Title: BPI fold-containing family B member 1 (Bpifb1) in Mus musculus

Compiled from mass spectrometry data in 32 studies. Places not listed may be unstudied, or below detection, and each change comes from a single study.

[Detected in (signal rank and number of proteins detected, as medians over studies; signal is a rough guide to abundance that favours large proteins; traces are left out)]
  alveolar macrophages: #160 of 4000 (1 study)
  bronchoalveolar lavage fluid: #120 of 690 (4 studies, 53 to 400)
  stomach: #430 of 7700 (3 studies, 26 to 1200)
  type II pneumocytes: #260 of 1600 (1 study)
  alveolar type 2 cells: #440 of 3700 (1 study)
  saliva: #400 of 2700 (1 study)
  oral lavage: #120 of 200 (1 study)
  gastric epithelial cells: #1400 of 4400 (1 study)
  trachea: #810 of 1300 (1 study)
  pelvis: #1900 of 6100 (1 study)
  lung: #2000 of 6300 (10 studies, middle half 1400 to 2700)
  calvaria: #1800 of 4600 (1 study)
  forearm bone: #2100 of 6400 (1 study)
  femur: #2500 of 6200 (1 study)

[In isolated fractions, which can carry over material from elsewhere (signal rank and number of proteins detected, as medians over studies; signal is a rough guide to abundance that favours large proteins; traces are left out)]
  bronchoalveolar lavage fluid, extracellular vesicles: #22 of 280 (2 studies, 8 to 36)
  lung, extracellular vesicles: #580 of 2600 (1 study)

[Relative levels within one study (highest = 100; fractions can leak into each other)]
  lung 100
  stomach 100

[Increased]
  day 17 vs day 15, in amniotic fluid of mouse fetuses: 20× (n=3)
  Nedd4-2 conditional knockout vs control, both on vehicle food, in lungs of adult mice with doxycycline-inducible Nedd4-2 deletion in lung epithelial cells and littermate controls: 5× (n=8)

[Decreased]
  LPS (48 h) vs unchallenged, wild type mice, in bronchoalveolar lavage fluid of mice: 6.6×
  LPS (48 h) vs unchallenged, mannose receptor knockout mice, in bronchoalveolar lavage fluid of mice: 7.4×
  Adh5 knockout vs wild type, both bleomycin-treated, in lung of adult C57BL/6J mice: 1.5× (n=3)

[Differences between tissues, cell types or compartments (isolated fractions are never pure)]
  lung vs kidney, in Mus musculus: quantified only in lung (n=3)
  lung vs liver, ZT7, in Mus musculus nuclear extract: quantified only in Lung ZT7 (n=3)